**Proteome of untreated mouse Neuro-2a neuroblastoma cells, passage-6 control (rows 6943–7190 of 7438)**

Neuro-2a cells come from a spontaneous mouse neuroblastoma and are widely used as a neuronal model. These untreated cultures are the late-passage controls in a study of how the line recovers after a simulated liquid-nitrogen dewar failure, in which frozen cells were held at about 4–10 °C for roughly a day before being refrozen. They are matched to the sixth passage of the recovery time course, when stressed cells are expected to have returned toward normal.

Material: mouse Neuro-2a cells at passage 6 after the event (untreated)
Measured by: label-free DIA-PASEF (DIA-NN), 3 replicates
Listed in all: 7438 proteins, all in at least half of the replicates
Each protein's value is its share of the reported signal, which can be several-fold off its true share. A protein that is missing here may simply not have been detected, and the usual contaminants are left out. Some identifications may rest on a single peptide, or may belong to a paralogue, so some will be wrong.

Rab9 effector protein with kelch motifs (Rabepk): 6.4 ppm; Protein piccolo (Pclo): 6.4 ppm, seen in 2 of 3; Testis-expressed protein 9 (Tex9): 6.3 ppm, seen in 2 of 3; Methylmalonyl-CoA epimerase, mitochondrial (Mcee): 6.3 ppm; BCAS3 microtubule associated cell migration factor (Bcas3): 6.3 ppm; Serine-protein kinase ATM (Atm): 6.3 ppm; Lysine-specific demethylase 7A (Kdm7a): 6.3 ppm; Pleckstrin homology domain-containing family A member 7 (Plekha7): 6.3 ppm; Neuroserpin (Serpini1): 6.3 ppm; FERRY endosomal RAB5 effector complex subunit 3 (Ferry3): 6.3 ppm, seen in 2 of 3; Macrophage colony-stimulating factor 1 (Csf1): 6.3 ppm; Choline/ethanolamine kinase (Chkb): 6.3 ppm, seen in 2 of 3; GATOR1 complex protein DEPDC5 (Depdc5): 6.3 ppm; Baculoviral IAP repeat-containing protein 1b (Naip2): 6.3 ppm; Serine/threonine-protein phosphatase 6 regulatory ankyrin repeat subunit B (Ankrd44): 6.3 ppm; Helicase POLQ-like (Helq): 6.3 ppm; Apoptosis-stimulating of p53 protein 1 (Ppp1r13b): 6.3 ppm; Axin-1 (Axin1): 6.3 ppm; Tudor domain-containing protein 7 (Tdrd7): 6.3 ppm; Magnesium transporter NIPA1 (Nipa1): 6.3 ppm; Polypeptide N-acetylgalactosaminyltransferase 11 (Galnt11): 6.3 ppm; Midnolin (Midn): 6.3 ppm; Death effector domain-containing protein (Dedd): 6.3 ppm; Myb-related protein A (Mybl1/Myb): 6.2 ppm.
Protein C-mannosyl-transferase DPY19L3 (Dpy19l3): 6.2 ppm, seen in 2 of 3; Melanoma-associated antigen H1 (Mageh1): 6.2 ppm; Zinc finger protein 280B (Zfp280b): 6.2 ppm; Leucine-rich repeat-containing protein 42 (Lrrc42): 6.2 ppm; E3 ubiquitin-protein ligase DZIP3 (Dzip3): 6.2 ppm; Cytochrome b5 reductase 4 (Cyb5r4): 6.2 ppm; NADH-ubiquinone oxidoreductase chain 4 (Mtnd4): 6.2 ppm; Protein DENND6A (Dennd6a): 6.2 ppm; Focadhesin (Focad): 6.2 ppm; Low density lipoprotein receptor adapter protein 1 (Ldlrap1): 6.2 ppm; EKC/KEOPS complex subunit Tprkb (Tprkb): 6.2 ppm; E3 ubiquitin-protein ligase SH3RF1 (Sh3rf1/Sh3rf3): 6.2 ppm, seen in 2 of 3; Zinc finger protein 777 (Zfp777): 6.2 ppm; Semaphorin-4A (Sema4a): 6.2 ppm, seen in 2 of 3; Protein KIBRA (Wwc1): 6.1 ppm; E3 ubiquitin-protein ligase TRIM68 (Trim68): 6.1 ppm, seen in 2 of 3; Methionyl-tRNA formyltransferase, mitochondrial (Mtfmt): 6.1 ppm; Mitochondrial basic amino acids transporter (Slc25a29): 6.1 ppm; Synaptotagmin-17 (Syt17): 6.1 ppm; E3 ubiquitin-protein ligase RNF181 (Rnf181): 6.1 ppm; Ankyrin repeat domain-containing protein 13A (Ankrd13a): 6.1 ppm; Transmembrane protein 143 (Tmem143): 6.1 ppm; Methylenetetrahydrofolate reductase (NADPH) (Mthfr): 6.1 ppm, seen in 2 of 3; Fanconi anemia group A protein homolog (Fanca): 6.1 ppm.
Mothers against decapentaplegic homolog 9 (Smad9): 6.1 ppm; EEIG family member 2 (Eeig2): 6.1 ppm; cGMP-dependent protein kinase 1 (Prkg1/Prkg2): 6.1 ppm; Protein FAM219B (Fam219b): 6.1 ppm, seen in 2 of 3; Coordinator of PRMT5 and differentiation stimulator (Coprs): 6 ppm, seen in 2 of 3; Sestrin-1 (Sesn1): 6 ppm, seen in 2 of 3; Fer-1-like protein 4 (Fer1l4): 6 ppm; UBX domain-containing protein 7 (Ubxn7): 6 ppm; Probable E3 ubiquitin-protein ligase DTX2 (Dtx2): 6 ppm; Serine/threonine-protein kinase haspin (Haspin): 6 ppm; Phosphoinositide 5-phosphatase (Synj1): 6 ppm; Methylcytosine dioxygenase TET3 (Tet3): 6 ppm; Ubiquitinyl hydrolase 1 (Usp48): 6 ppm; Ethanolaminephosphotransferase 1 (Selenoi): 6 ppm; Inositol hexakisphosphate kinase 1 (Ip6k1): 6 ppm; Thiamine transporter 1 (Slc19a2): 6 ppm; Solute carrier family 26 member 6 (Slc26a6): 6 ppm; Homeobox protein TGIF2 (Tgif2/Tgif1): 5.9 ppm; Broad substrate specificity ATP-binding cassette transporter ABCG2 (Abcg2): 5.9 ppm, seen in 2 of 3; FERM, ARHGEF and pleckstrin domain-containing protein 2 (Farp2): 5.9 ppm; Gasdermin-D (Gsdmd): 5.9 ppm; Bromodomain and WD repeat-containing protein 3 (Brwd3): 5.9 ppm; Lysosomal-trafficking regulator (Lyst): 5.9 ppm; Ras-related GTP-binding protein D (Rragd): 5.9 ppm.
Leucine-rich repeat serine/threonine-protein kinase 1 (Lrrk1): 5.9 ppm, seen in 2 of 3; WAS/WASL-interacting protein family member 1 (Wipf1): 5.9 ppm, seen in 2 of 3; Phosphatidylinositol-3,5-bisphosphate 3-phosphatase MTMR6 (Mtmr6): 5.9 ppm; tRNA (34-2'-O)-methyltransferase regulator WDR6 (Wdr6): 5.9 ppm; Ubiquitin-associated domain-containing protein 1 (Ubac1): 5.9 ppm, seen in 2 of 3; tRNA N(3)-cytidine methyltransferase METTL2 (Mettl2): 5.8 ppm; Rho guanine nucleotide exchange factor TIAM1 (Tiam1): 5.8 ppm, seen in 2 of 3; 18S rRNA (guanine-N(7))-methyltransferase (Bud23): 5.8 ppm, seen in 2 of 3; Acidic fibroblast growth factor intracellular-binding protein (Fibp): 5.8 ppm; Glucosamine-6-phosphate deaminase 2 (Gnpda2): 5.8 ppm; Breast carcinoma-amplified sequence 1 homolog (Bcas1): 5.8 ppm; Mth938 domain-containing protein (Aamdc): 5.8 ppm, seen in 2 of 3; Metal transporter CNNM2 (Cnnm2): 5.8 ppm, seen in 2 of 3; Phospholipid transfer protein (Pltp): 5.8 ppm; Kelch repeat and BTB domain-containing protein 2 (Kbtbd2): 5.7 ppm; Leucine zipper transcription factor-like protein 1 (Lztfl1): 5.7 ppm; Endonuclease domain-containing 1 protein (Endod1): 5.7 ppm; MFS-type transporter SLC18B1 (Slc18b1): 5.7 ppm, seen in 2 of 3; Histone-lysine N-methyltransferase SETD1B (Setd1b): 5.7 ppm; Fizzy-related protein homolog (Fzr1): 5.7 ppm; Protein Mis18-beta (Oip5): 5.7 ppm; NFATC2-interacting protein (Nfatc2ip): 5.7 ppm; Membrane-associated phosphatidylinositol transfer protein 1 (Pitpnm1): 5.7 ppm; Coiled-coil domain-containing 74A (Ccdc74a): 5.7 ppm.
Ras-related protein Rab-39A (Rab39a): 5.7 ppm; Phosphatidylinositol 4,5-bisphosphate 3-kinase catalytic subunit alpha isoform (Pik3ca): 5.7 ppm; Protein unc-13 homolog A (Unc13a): 5.7 ppm; Vesicle-trafficking protein SEC22a (Sec22a): 5.7 ppm; MAU2 chromatid cohesion factor homolog (Mau2): 5.6 ppm; Protein NDRG1 (Ndrg1): 5.6 ppm; SAM and SH3 domain-containing protein 1 (Sash1/Samsn1): 5.6 ppm; Phosphatidylinositol 4-phosphate 5-kinase type-1 gamma (Pip5k1c): 5.6 ppm; Ataxin-7-like protein 3 (Atxn7l3): 5.6 ppm; Retinoblastoma-associated protein (Rb1): 5.6 ppm, seen in 2 of 3; Platelet-activating factor acetylhydrolase 2, cytoplasmic (Pafah2): 5.6 ppm; Phosphatidylinositol 3,4,5-trisphosphate-dependent Rac exchanger 1 protein (Prex1): 5.6 ppm, seen in 2 of 3; Tyrosine 3-monooxygenase (Th): 5.6 ppm; Ubiquitin-associated protein 1 (Ubap1): 5.6 ppm; Phosphatidylcholine:ceramide cholinephosphotransferase 1 (Sgms1): 5.6 ppm; Disks large homolog 3 (Dlg3): 5.5 ppm; Sentrin-specific protease 6 (Senp6): 5.5 ppm; Cysteinyl-tRNA synthetase (Cars2): 5.5 ppm, seen in 2 of 3; Histone-lysine N-methyltransferase KMT5B (Kmt5b): 5.5 ppm; Putative hydroxypyruvate isomerase (Hyi): 5.5 ppm; Zinc finger protein 710 (Znf710): 5.5 ppm; ATR-interacting protein (Atrip): 5.5 ppm; 1-phosphatidylinositol 4,5-bisphosphate phosphodiesterase eta-2 (Plch2): 5.5 ppm, seen in 2 of 3; Iron-responsive element-binding protein 2 (Ireb2): 5.5 ppm.
G1/S-specific cyclin-D3 (Ccnd3): 5.5 ppm; Gamma-tubulin complex component 6 (Tubgcp6): 5.5 ppm; CDK5 and ABL1 enzyme substrate 1 (Cables1): 5.5 ppm, seen in 2 of 3; Breast cancer metastasis-suppressor 1 homolog (Brms1): 5.4 ppm, seen in 2 of 3; Proto-oncogene tyrosine-protein kinase receptor Ret (Ret): 5.4 ppm, seen in 2 of 3; ArfGAP with coiled-coil, ankyrin repeat and PH domains 3 (Acap3): 5.4 ppm; Kinesin-like protein KIF3C (Kif3c): 5.4 ppm; Ribosomal protein S6 kinase alpha-4 (Rps6ka4): 5.4 ppm; Epithelial discoidin domain-containing receptor 1 (Ddr1): 5.4 ppm; Zinc finger protein 64 (Zfp64): 5.4 ppm; Semaphorin-6D (Sema6d): 5.4 ppm; Phosphatidylinositol polyphosphate 5-phosphatase type IV (Inpp5e): 5.4 ppm, seen in 2 of 3; Synergin gamma (Synrg): 5.4 ppm, seen in 2 of 3; Low-density lipoprotein receptor-related protein 5 (Lrp5): 5.4 ppm, seen in 2 of 3; Run domain Beclin-1-interacting and cysteine-rich domain-containing protein (Rubcn): 5.4 ppm; Centrosomal P4.1-associated protein (Cpap): 5.4 ppm; Microtubule-associated serine/threonine-protein kinase 2 (Mast2): 5.3 ppm; (Lyso)-N-acylphosphatidylethanolamine lipase (Abhd4): 5.3 ppm; Protein SHQ1 homolog (Shq1): 5.3 ppm; Pyridoxal-dependent decarboxylase domain-containing protein 1 (Pdxdc1): 5.3 ppm, seen in 2 of 3; Guanine nucleotide exchange factor C9orf72 homolog (C9orf72): 5.3 ppm; Protein spire homolog 2 (Spire2): 5.3 ppm, seen in 2 of 3; Katanin p60 ATPase-containing subunit A-like 1 (Katnal1): 5.3 ppm; Coiled-coil domain-containing protein 112 (Ccdc112): 5.3 ppm, seen in 2 of 3.
Palmitoyl thioesterase CPT1C (Cpt1c): 5.3 ppm; Protein FAM117B (Fam117b): 5.3 ppm; Pre-mRNA-processing factor 39 (Prpf39): 5.3 ppm; Major facilitator superfamily domain-containing protein 6 (Mfsd6): 5.2 ppm; Germ cell-less protein-like 1 (Gmcl1): 5.2 ppm; DNA oxidative demethylase ALKBH2 (Alkbh2): 5.2 ppm; Heat shock factor protein 2 (Hsf2): 5.2 ppm; E3 ubiquitin-protein ligase Topors (Topors): 5.2 ppm; BLOC-1-related complex subunit 7 (Borcs7): 5.2 ppm; Cilia- and flagella-associated protein 97 (Cfap97): 5.2 ppm, seen in 2 of 3; PDZ domain-containing 2 (Pdzd2): 5.2 ppm; Fasciculation and elongation protein zeta-2 (Fez2): 5.2 ppm, seen in 2 of 3; Serine protease 41 (Prss41): 5.2 ppm; Solute carrier family 25 member 16 (Slc25a16): 5.2 ppm; DNA topoisomerase I, mitochondrial (Top1mt): 5.2 ppm, seen in 2 of 3; Hdc homolog, cell cycle regulator (Heca): 5.2 ppm; WD repeat and FYVE domain-containing protein 3 (Wdfy3): 5.2 ppm, seen in 2 of 3; Histone acetyltransferase KAT2B (Kat2b): 5.2 ppm; Metalloproteinase inhibitor 2 (Timp2): 5.2 ppm, seen in 2 of 3; Zinc finger protein 189 (Zfp189): 5.2 ppm; Multiple epidermal growth factor-like domains protein 8 (Megf8): 5.2 ppm; Elongator complex protein 6 (Elp6): 5.2 ppm; Coiled-coil domain-containing protein 15 (Ccdc15): 5.1 ppm; AP-4 complex accessory subunit Tepsin (Tepsin): 5.1 ppm, seen in 2 of 3.
SLAIN motif-containing protein 1 (Slain1): 5.1 ppm, seen in 2 of 3; Complement C3 (C3): 5.1 ppm; WW domain-containing oxidoreductase (Wwox): 5.1 ppm; Catenin beta-1 (Ctnnb1): 5.1 ppm; LysM and putative peptidoglycan-binding domain-containing protein 1 (Lysmd1): 5.1 ppm; Protease-associated domain-containing protein 1 (Pradc1): 5.1 ppm; Brefeldin A-inhibited guanine nucleotide-exchange protein 1 (Arfgef1): 5.1 ppm; Steroid hormone receptor ERR1 (Esrra): 5.1 ppm; Transport and Golgi organization protein 6 homolog (Tango6): 5 ppm; Protein Hook homolog 2 (Hook2): 5 ppm, seen in 2 of 3; Sphingosine kinase 2 (Sphk2): 5 ppm; Protein mono-ADP-ribosyltransferase PARP4 (Parp4): 5 ppm; Kinesin-like protein KIF13A (Kif13a): 5 ppm; DNA (cytosine-5)-methyltransferase 3B (Dnmt3b): 5 ppm; Arginine/serine-rich protein 1 (Rsrp1): 5 ppm; AF4/FMR2 family member 1 (Aff1): 5 ppm, seen in 2 of 3; Ras-related protein Rab-34 (Rab34): 5 ppm; Hyccin (Hycc1): 5 ppm; Trinucleotide repeat-containing gene 18 protein (Tnrc18): 4.9 ppm, seen in 2 of 3; Interleukin-1 receptor-associated kinase 1-binding protein 1 (Irak1bp1): 4.9 ppm; AP-5 complex subunit zeta-1 (Ap5z1): 4.9 ppm; Intraflagellar transport protein 74 homolog (Ift74): 4.9 ppm; Intraflagellar transport protein 20 homolog (Ift20): 4.9 ppm; Glycogen debrancher (Agl): 4.9 ppm.
Volume-regulated anion channel subunit LRRC8B (Lrrc8b): 4.9 ppm, seen in 2 of 3; Ecotropic viral integration site 5-like (Evi5l): 4.8 ppm; KICSTOR complex protein ITFG2 (Itfg2): 4.8 ppm; Pleckstrin homology domain-containing family A member 1 (Plekha1): 4.8 ppm; Prostate tumor-overexpressed gene 1 protein homolog (Ptov1): 4.8 ppm, seen in 2 of 3; G-protein-signaling modulator 2 (Gpsm2): 4.8 ppm, seen in 2 of 3; N-lysine methyltransferase KMT5A (Kmt5a): 4.8 ppm, seen in 2 of 3; Divergent protein kinase domain 1A (Dipk1a): 4.8 ppm; Kynurenine--oxoglutarate transaminase 3 (Kyat3): 4.8 ppm; Protein NATD1 (Natd1): 4.8 ppm, seen in 2 of 3; Ras-related protein Rap-2c (Rap2c): 4.8 ppm; Beclin 1-associated autophagy-related key regulator (Atg14): 4.8 ppm; Unconventional myosin-IXa (Myo9a): 4.8 ppm; Tigger transposable element-derived protein 2 (Tigd2): 4.7 ppm; Ribosomal protein S6 kinase alpha-5 (Rps6ka5): 4.7 ppm; Transient receptor potential cation channel subfamily M member 4 (Trpm4): 4.7 ppm; Transcription factor HIVEP2 (Hivep2): 4.7 ppm; Pleckstrin homology domain-containing family A member 3 (Plekha3): 4.7 ppm, seen in 2 of 3; Proto-oncogene c-Rel (Rel): 4.7 ppm, seen in 2 of 3; Putative deoxyribonuclease TATDN3 (Tatdn3): 4.7 ppm; BEN domain-containing protein 4 (Bend4): 4.7 ppm, seen in 2 of 3; Unconventional myosin-6 (Myo6): 4.7 ppm; TANK-binding kinase 1-binding protein 1 (Tbkbp1): 4.7 ppm; Insulin-like growth factor-binding protein 3 receptor (Tmem219): 4.7 ppm.
E3 ubiquitin-protein ligase RNF19B (Rnf19b): 4.7 ppm; Mucolipin-1 (Mcoln1): 4.7 ppm, seen in 2 of 3; Fibroblast growth factor receptor 1 (Fgfr1): 4.7 ppm, seen in 2 of 3; 3'(2'),5'-bisphosphate nucleotidase 1 (Bpnt1): 4.7 ppm; Histone chaperone ASF1B (Asf1b): 4.6 ppm, seen in 2 of 3; Protein arginine N-methyltransferase 9 (Prmt9): 4.6 ppm; Histone-lysine N-methyltransferase ASH1L (Ash1l): 4.6 ppm; GTP cyclohydrolase 1 feedback regulatory protein (Gchfr): 4.6 ppm, seen in 2 of 3; Protein prenyltransferase alpha subunit repeat-containing 1 (Ptar1): 4.6 ppm, seen in 2 of 3; Obscurin-like protein 1 (Obsl1): 4.6 ppm, seen in 2 of 3; Homologous recombination OB-fold protein (Hrob): 4.6 ppm; Leucine-rich repeat-containing G-protein coupled receptor 4 (Lgr4): 4.6 ppm, seen in 2 of 3; NAD-dependent protein lipoamidase sirtuin-4, mitochondrial (Sirt4): 4.6 ppm, seen in 2 of 3; Versican core protein (Vcan): 4.6 ppm, seen in 2 of 3; Phosphatidylinositol-3,5-bisphosphate 3-phosphatase MTMR4 (Mtmr4): 4.6 ppm; E3 ubiquitin-protein ligase RNF31 (Rnf31): 4.6 ppm; MAPK-interacting and spindle-stabilizing protein-like (Mapk1ip1l): 4.6 ppm, seen in 2 of 3; Ubiquitin thioesterase OTUB2 (Otub2): 4.6 ppm, seen in 2 of 3; Ankyrin repeat domain-containing protein 27 (Ankrd27): 4.5 ppm; Voltage-dependent T-type calcium channel subunit alpha-1H (Cacna1h): 4.5 ppm, seen in 2 of 3; GATA zinc finger domain-containing protein 1 (Gatad1): 4.5 ppm, seen in 2 of 3; Protein SCAI (Scai): 4.5 ppm; Polycomb group RING finger protein 2 (Pcgf2): 4.5 ppm, seen in 2 of 3; Zinc finger protein 672 (Znf672): 4.5 ppm.
E3 ubiquitin-protein ligase DTX3L (Dtx3l): 4.5 ppm; Regulator of telomere elongation helicase 1 (Rtel1): 4.5 ppm; Probable fibrosin-1 (Fbrs): 4.5 ppm; DNA repair protein RAD51 homolog 3 (Rad51c): 4.5 ppm; Medium-chain acyl-CoA ligase ACSF2, mitochondrial (Acsf2): 4.5 ppm; C-Jun-amino-terminal kinase-interacting protein 2 (Mapk8ip2): 4.5 ppm, seen in 2 of 3; C-type lectin domain family 18 member A (Clec18a): 4.5 ppm, seen in 2 of 3; Hereditary hemochromatosis protein homolog (Hfe): 4.5 ppm.